Title: Danio rerio tln1 (Talin 1)

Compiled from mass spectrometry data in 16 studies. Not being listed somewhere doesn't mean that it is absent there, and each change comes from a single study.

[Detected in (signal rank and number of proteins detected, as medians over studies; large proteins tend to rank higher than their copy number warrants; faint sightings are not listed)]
* sperm | no. 89 of 4700 (1 study)
* gastrointestinal tract | no. 64 of 1700 (1 study)
* ventricle | no. 190 of 5000 (1 study)
* atrium | no. 200 of 5300 (1 study)
* testis | no. 95 of 1100 (1 study)
* PAC2 cells | no. 390 of 6400 (1 study)
* eye | no. 270 of 2700 (1 study)
* embryo | no. 340 of 2700 (4 studies, 150 to 770)
* larva | no. 420 of 3700 (2 studies, 380 to 460)
* liver | no. 720 of 5200 (1 study)
* larval trunk | no. 920 of 5700 (1 study)
* endothelial cells | no. 890 of 2000 (1 study)

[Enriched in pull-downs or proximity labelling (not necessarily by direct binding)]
* ventricles of adult zebrafish hearts | fully decellularized vs native whole ventricles | quantified only in fully decellularized (n=3)
* ventricles of adult zebrafish hearts | half-decellularized vs native whole ventricles | quantified only in half decellularized (n=3)